## Homo sapiens TMEM181 (Transmembrane protein 181)

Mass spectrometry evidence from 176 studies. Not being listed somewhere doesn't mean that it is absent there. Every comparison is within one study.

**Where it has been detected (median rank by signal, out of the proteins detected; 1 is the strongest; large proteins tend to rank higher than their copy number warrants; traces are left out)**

• placenta barrier model  #1200 of 7000 (1 study)
• IMR-90 cells  #1300 of 7500 (1 study)
• prostate cancer organoids  #1700 of 7100 (1 study)
• osteoblasts  #2000 of 7100 (1 study)
• hippocampus  #1800 of 5300 (1 study)
• CA1 region of hippocampus  #1800 of 5300 (1 study)
• skin fibroblasts  #2000 of 5100 (2 studies, 1200 to 2800)
• valve interstitial cells  #2500 of 7600 (1 study)
• Merkel cell carcinoma xenograft tumor (Homo sapiens with Mus musculus)  #3200 of 11000 (1 study)
• jejunal enterocytes  #2500 of 6200 (1 study)
• intestinal organoid monolayers (Homo sapiens with microbial community)  #2600 of 6300 (1 study)
• granulosa cells  #1900 of 3400 (1 study)
• bone marrow mesenchymal stem cells  #2800 of 7100 (1 study)
• HPAC cells  #2600 of 6100 (1 study)
• renal proximal tubular epithelial cells  #2700 of 6400 (1 study)
• renal proximal tubular epithelial cells (Homo sapiens with BK polyomavirus)  #2700 of 6400 (1 study)
• K029A cells  #2900 of 6600 (1 study)
• iPSC-derived astrocytes  #3100 of 6900 (2 studies, 2600 to 3500)
• coronary artery smooth muscle cells  #2300 of 4000 (1 study)
• mesenchymal stem cells  #2900 of 6300 (1 study)
• articular chondrocytes  #3200 of 7200 (1 study)
• iPSC-derived cortical neurons  #2700 of 4600 (1 study)
• SU.86.86 cells  #3500 of 7900 (1 study)
• fibroblasts (Homo sapiens with Human betaherpesvirus 5)  #3300 of 6900 (1 study)
• TT cells  #3700 of 8100 (1 study)
• fibroblasts  #3500 of 7200 (2 studies, 3300 to 3700)
• giant cell tumor of bone cells  #3500 of 7000 (1 study)
• hepatic stellate cells  #3400 of 6400 (1 study)
• foreskin fibroblasts  #4000 of 9000 (1 study)
• patient-derived tumoroids  #3500 of 6600 (1 study)
• KM12C cells  #3500 of 6800 (1 study)
• HFFF-TERT fibroblasts (Homo sapiens with Human betaherpesvirus 5)  #3400 of 6200 (1 study)
• SH-SY5Y cells  #4000 of 8600 (8 studies, middle half 3600 to 5200)
• HepG2 cells  #3900 of 8200 (9 studies, middle half 3700 to 5000)
• SK-MEL-239 cells  #3000 of 4700 (1 study)
• blood outgrowth endothelial cells  #4100 of 8300 (1 study)
• Calu-3 cells  #3900 of 7400 (2 studies, 3500 to 4300)
• osteosarcoma cells  #3800 of 7100 (1 study)
• HT-1080 cells  #4200 of 8500 (2 studies, 4000 to 4400)
• colorectal tumor  #4600 of 10000 (1 study)
• KM12SM cells  #3800 of 6700 (1 study)
• HaCaT cells (Homo sapiens with Human alphaherpesvirus 1)  #3500 of 5800 (1 study)
• Huh7 cells (Homo sapiens with MERS coronavirus)  #3900 of 6900 (1 study)
• GSC456 glioblastoma stem cells  #4000 of 7000 (1 study)
• urothelial cells  #4100 of 7500 (1 study)
• prefrontal cortex  #4400 of 8500 (1 study)
• HT-29 cells  #4700 of 9400 (2 studies, 4500 to 4900)
• HCT116 cells  #4300 of 7800 (9 studies, middle half 4100 to 5600)
• HEK293T cells  #4200 of 7300 (3 studies, 2700 to 6500)
• urothelial cells (Homo sapiens with BK polyomavirus)  #4300 of 7500 (1 study)
• iPSC-derived astrocytes (Homo sapiens with JC polyomavirus)  #4300 of 7600 (1 study)
• NCI-H1568 cells  #4200 of 7200 (1 study)
• Ewing sarcoma cells  #4200 of 7300 (1 study)
• induced neurons  #4700 of 8700 (2 studies, 3900 to 5500)
• Huh7 cells (Homo sapiens with SARS coronavirus)  #4000 of 6500 (1 study)
• liver endothelial cells  #4600 of 8400 (1 study)
• cardiac endothelial cells  #4600 of 8400 (1 study)
• K562 cells  #4100 of 6600 (2 studies, 3200 to 5000)
• Caco-2 cells  #4300 of 7400 (1 study)
• gastric cancer cell lines  #4400 of 7500 (1 study)
• MDA-MB-231 cells  #4300 of 7100 (6 studies, 1500 to 6200)
• lung endothelial cells  #4700 of 8500 (1 study)
• pancreatic tumor  #4600 of 8200 (2 studies, 4500 to 4800)
• cultured cancer cells  #4600 of 8300 (1 study)
• differentiated neural progenitor cells  #3900 of 5900 (1 study)
• iPSC-derived neurons  #4400 of 7500 (2 studies, 3900 to 5000)
• A375 cells  #4600 of 8000 (4 studies, 1700 to 5800)
• HEK293 cells  #4500 of 7600 (12 studies, middle half 4100 to 4900)
• Calu-3 cells (Homo sapiens with Severe acute respiratory syndrome coronavirus 2)  #4500 of 7400 (3 studies, 3900 to 4900)
• A673 cells  #4100 of 6300 (1 study)
• endothelial colony forming cells  #4800 of 8300 (1 study)
• A549-ACE2 cells  #4200 of 6300 (1 study)
• A549-ACE2 cells (Homo sapiens with Severe acute respiratory syndrome coronavirus 2)  #4200 of 6300 (1 study)
• brain endothelial cells  #4900 of 8500 (1 study)
• SNU-387 cells  #4200 of 6300 (2 studies, 3100 to 5300)
• embryonic stem cells  #5100 of 9300 (2 studies, 4800 to 5500)
• iPSC-derived midbrain progenitor cells  #4300 of 6700 (1 study)
• MCF10A cells  #4800 of 8300 (2 studies, 3700 to 6000)
• Mast97 cells  #5000 of 8700 (1 study)
• A549 cells  #4900 of 8400 (2 studies, 4700 to 5000)
• Caco-2 cells (Homo sapiens with Severe acute respiratory syndrome coronavirus 2)  #4600 of 7400 (1 study)
• NALM-6 cells  #4900 of 8100 (1 study)
• kidney endothelial cells  #5000 of 8500 (1 study)
• jejunal enteroids  #4400 of 6700 (1 study)
• HUVEC  #5000 of 8500 (3 studies, 4300 to 5600)
• SNU-C5 cells (Homo sapiens with Escherichia coli)  #5200 of 9100 (1 study)
• H441 cells  #4700 of 7600 (1 study)
• SNU-C5 cells  #4900 of 8000 (1 study)
• kidney tubular epithelial cells  #5200 of 9200 (1 study)
• aortic endothelial cells  #5100 of 8600 (1 study)
• PANC-1 cells  #4800 of 7600 (2 studies, 4300 to 5200)
• 1BR3-hTERT cells  #4700 of 7400 (1 study)
• HaCaT cells  #4800 of 7700 (2 studies, 3600 to 6000)
• jejunal mucosa  #4400 of 6400 (1 study)
• A549 cells (Homo sapiens with Influenza A virus)  #5200 of 8800 (2 studies, 5000 to 5400)
• MAST109 cells  #5200 of 8700 (1 study)
• ARPE-19 cells  #5100 of 8300 (1 study)
• LPS141 cells  #4500 of 6600 (1 study)
• thoracic aorta  #4600 of 6800 (1 study)
• HAP1 cells  #5000 of 7900 (2 studies, 4500 to 5500)
• cerebral organoids  #5000 of 7800 (1 study)
• SW480 cells  #5300 of 8500 (3 studies, 4400 to 5900)
• colon organoids  #5000 of 7400 (1 study)
• LS1034 cells  #5100 of 7900 (1 study)
• BT-549 cells  #5000 of 7500 (1 study)
• induced pluripotent stem cells  #5600 of 9600 (1 study)
• DLD-1 cells  #5600 of 9300 (2 studies, 5200 to 5900)
• NB1 cells  #5300 of 8300 (2 studies, 4400 to 6200)
• cholangiocytes  #5000 of 7500 (1 study)
• H1299 cells  #5000 of 7500 (2 studies, 4700 to 5400)
• hTERT RPE-1 cells  #4900 of 7100 (1 study)
• BLM cells  #5200 of 7700 (1 study)
• PSN1 cells  #5600 of 8900 (1 study)
• KCNR cells  #5600 of 8700 (1 study)
• Huh7 cells  #5200 of 7600 (7 studies, 2000 to 6700)
• LM2 cells  #5100 of 7400 (1 study)
• HEK293 Flp-In cells  #5500 of 8400 (1 study)
• Huh7 cells (Homo sapiens with Severe acute respiratory syndrome coronavirus 2)  #5300 of 7600 (1 study)
• iPSC-derived neural cells  #5600 of 8300 (1 study)
• BT-20 cells  #5500 of 8100 (1 study)
• prostate cancer cells  #6100 of 9600 (1 study)
• SK-MEL-28 cells  #6600 of 11000 (1 study)
• embryoid bodies  #6200 of 9500 (1 study)
• ovarian tumor  #6000 of 8900 (1 study)
• iPSC-derived cardiomyocytes  #7100 of 11000 (1 study)

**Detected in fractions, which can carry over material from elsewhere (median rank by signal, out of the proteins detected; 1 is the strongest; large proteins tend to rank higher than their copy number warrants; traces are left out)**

• ARPE-19 cells, late endosomes  #600 of 2400 (1 study)
• NBL-S cells, plasma membrane  #860 of 4800 (1 study)
• HEK293T cells, REEP5-positive ER membrane vesicles  #840 of 3700 (1 study)
• IMR-90 cells, soluble fraction  #1500 of 7100 (1 study)
• metastatic melanoma tissue, extracellular vesicles  #1500 of 6000 (1 study)
• A549 cells, late endosomes (Homo sapiens with Influenza A virus)  #1700 of 7200 (1 study)

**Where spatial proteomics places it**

• Golgi apparatus, including endosome and lysosome  HCC827 cells, MCF7 cells, NCI-H322 cells, U251 cells
• endoplasmic reticulum  MRC-5 cells, fibroblasts

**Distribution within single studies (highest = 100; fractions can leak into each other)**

• central nervous system cancer cell lines 100, thyroid cancer cells 87, bone cancer cell lines 69, skin cancer cell lines 69, down to biliary tract cancer cell lines 19
• HCC1419 cells 100, MDA-MB-157 cells 81, SUM149PT cells 78, HCC1143 cells 63, down to HCC38 cells 27
• BT-549 cells 100, MDA-MB-231 cells 62, HCC1599 cells 62, MDA-MB-453 cells 58, down to HCC1937 cells 44
• SK-MEL-3 cells 100, RPMI-7951 cells 88, A375 cells 50, SK-MEL-1 cells 46, down to SH-4 cells 25
• SU.86.86 cells 100, TT cells 89, COR-L24 cells 21, KYSE-270 cells 14
• HPAC cells 100, AsPC-1 cells 23, PANC-1 cells 7, SW1990 cells 5, down to Panc 10.05 cells 1
• fractions of HEK293T cells: REEP5-positive ER membrane vesicles 100, microsomes 45, whole 25
• fractions of MDA-MB-231 cells: large extracellular vesicles 100, motile vesicles 79, small extracellular vesicles 51, blebbisomes 41

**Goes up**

• migrasomes purified from human 786-O renal carcinoma cells; ITM2B knockdown vs control: 1.7× (n=3)
• human acute myeloid leukaemia cells; TGS1 knockdown vs control shRNA: 2× (n=3)
• human C3A hepatocellular carcinoma cells; 3D culture vs 2D culture: 1.8× (n=3)
• 10-week cortical organoids differentiated from human induced pluripotent stem cells vs human induced pluripotent stem cells (UCLiOO017-A-1 line); cortical organoids (IDMA medium) vs undifferentiated iPSCs: quantified only in IDMA organoid (n=3)
• embryoid bodies differentiated from human HS980 embryonic stem cells vs human HS980 embryonic stem cells; embryoid body differentiation vs undifferentiated stem cells: 1.6× (n=3)
• human HEK293T cells; HBO1 overexpression vs empty vector: quantified only in HBO1 overexpression (n=3)
• human HFFF-TERT fibroblasts, cell-surface glycoprotein enrichment; vaccinia virus infection (18 h) vs mock: 4.8× (n=2)
• human HMC3 microglial cells; narciclasine (24 h) vs DMSO: 1.7× (n=3)
• human hiPSC-derived Ngn2-induced neurons vs human hiPSCs; Ngn2-induced neurons (18 days) vs hiPSCs: 3.5× (n=2)
• human Ff-I01 iPSCs differentiated into hepatocyte-like cells in 2D culture; day 11 of differentiation vs day 0 iPSCs: 1.8× (n=3)
• human Ff-I01 iPSCs differentiated into hepatocyte-like cells in 2D culture; day 13 of differentiation vs day 0 iPSCs: 2.6× (n=3)
• human Ff-I01 iPSCs differentiated into hepatocyte-like cells in 2D culture; day 17 of differentiation vs day 0 iPSCs: 4.9× (n=2)
• human Ff-I01 iPSCs differentiated into hepatocyte-like cells in 2D culture; day 21 of differentiation vs day 0 iPSCs: 3.3× (n=3)
• human MCF7 breast cancer cells; long-term estrogen-deprived (LTED) vs parental, both serum-starved and unstimulated: 2.6× (n=3)
• human MCF7 breast cancer cells; long-term estrogen-deprived (LTED) cells in their own estrogen-free medium vs parental cells in normal medium: 4.7× (n=3)
• human MCF7 breast cancer cells; long-term estrogen deprivation vs parental regular medium: 12× (n=3)
• human MDA-MB-231 breast cancer cells; palbociclib (7 days) vs DMSO, in serum-containing medium: 2.1× (n=2)
• human MDA-MB-231 breast cancer cells; palbociclib (7 days) vs DMSO, serum-free medium for the last 24 h: 1.9× (n=3)
• pancreatic cells differentiated in vitro from human embryonic stem cell line HUES8; day 59 duct-like organoids vs day 13 pancreatic progenitors: 1.3× (n=3)
• human SH-SY5Y neuroblastoma cells; differentiation for 10 days vs undifferentiated, wild type: 1.7× (n=3)
• human SK-N-BE2 neuroblastoma cells expressing Cas9; MPP8 knockout vs non-targeting control: quantified only in MPP8 knockout (n=3)
• human UM-Chor1 chordoma cells expressing Cas9; TBXT-inhibiting DARPin D4 vs control DARPin E3_5, both with non-targeting sgRNA: 1.7× (n=3)
• human UM-Chor1 chordoma cells expressing Cas9; TBXT-inhibiting DARPin D4 vs control DARPin E3_5, both with IGFBP3 knockout: 1.7× (n=3)

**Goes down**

• human 22Rv1 prostate cancer cells vs human RWPE-1 benign prostate epithelial cells; 22Rv1 prostate cancer cells vs benign RWPE-1 cells, both in MEM: 2× (n=3)
• human HCT-116 colon cancer cells; CB093 (24 h) vs DMSO: 1.5× (n=4)
• human induced pluripotent stem cells 201B7 vs human dermal fibroblasts HDF1388 in culture; iPSC 201B7 vs parental dermal fibroblasts: 3.1× (n=3)
• human Ff-I01 iPSCs differentiated into hepatocyte-like cells in 2D culture; day 4 of differentiation vs day 0 iPSCs: 1.8× (n=2)
• human K029A melanoma cells; chronic BRAF-inhibitor resistant vs parental, both DMSO-treated: 1.3× (n=3)
• human ReNcell neural stem cells differentiated into neurons; day 18 vs day 0 of neuronal induction, 3D culture: 1.5× (n=2)
• human induced pluripotent stem cell-derived retinal pigment epithelium monolayers; 12 h after enzymatic dissociation vs undissociated monolayer: 1.5× (n=3)
• human RPE1 cells arrested in G1 with palbociclib; palbociclib alone (enlarged) vs palbociclib plus Torin1 for 6 days: 1.3× (n=3)
• human RPE1 cells arrested in G1 with palbociclib; enlarged cells vs contact-inhibited cells, both in palbociclib for 6 days: 1.5× (n=3)
• human SH-SY5Y neuroblastoma cells; FT671 vs DMSO, undifferentiated: 1.6× (n=3)

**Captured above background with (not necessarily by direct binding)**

• anti-FLAG pull-downs from human HaCaT keratinocytes expressing FLAG-tagged dengue virus envelope protein; E273T envelope pull-down vs control pull-down: quantified only in HaCaT E273T (n=3)
• anti-FLAG pull-downs from human Flp-In T-REx HEK293 cells inducibly expressing V5-FLAG-tagged GCase or empty vector; wild-type GCase pull-down vs empty vector control: 5.6× (n=2)
• anti-FLAG pull-downs from human Flp-In T-REx HEK293 cells inducibly expressing V5-FLAG-tagged GCase or empty vector; E326K GCase pull-down vs empty vector control: 4.7× (n=2)
• anti-FLAG pull-downs from human Flp-In T-REx HEK293 cells inducibly expressing V5-FLAG-tagged GCase or empty vector; L444P GCase pull-down vs empty vector control: 4× (n=2)
• cell surface of human 293T cells; biotinylated glycoproteins vs non-biotinylated background, TECPR2 mutant cells: quantified only in MUT surface (n=4)
• acyl-biotin exchange pull-downs from human HEK293T cells; with hydroxylamine vs without hydroxylamine: quantified only in with hydroxylamine (n=2)
• streptavidin pull-downs of APEX2-biotinylated proteins from human HEK293T cells; late endosome/lysosome APEX2 (LAMTOR1) vs cytosolic APEX2 (NES): 3.1× (n=3)
• streptavidin pull-downs from human cells with doxycycline-induced NRAS Q61R expression after 14 days of senescence induction; 673A-Ald probe pull-down vs DMSO no-probe control: quantified only in 673A-Ald probe (n=4)
• streptavidin pull-downs from human cells with doxycycline-induced NRAS Q61R expression after 14 days of senescence induction; 673A-MA probe pull-down vs DMSO no-probe control: quantified only in 673A-MA probe (n=4)

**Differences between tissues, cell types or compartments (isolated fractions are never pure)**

• Homo sapiens A549 cells; late vs early endosomes, infected without amphotericin B: 2.2× higher (n=3)
• Homo sapiens; blood outgrowth endothelial cells vs umbilical vein endothelial cells, both untreated: 1.6× higher (n=3)
• Homo sapiens; foreskin fibroblasts vs H9 embryonic stem cells: 1.5× higher (n=3)
• human HEK293T cells expressing cleavable epitope-tagged REEP5; microsomes vs cell lysate: 1.8× higher (n=3)
• extracellular vesicles from human MDA-MB-231 breast cancer cells; MoVes vs small EVs: 1.6× higher (n=3)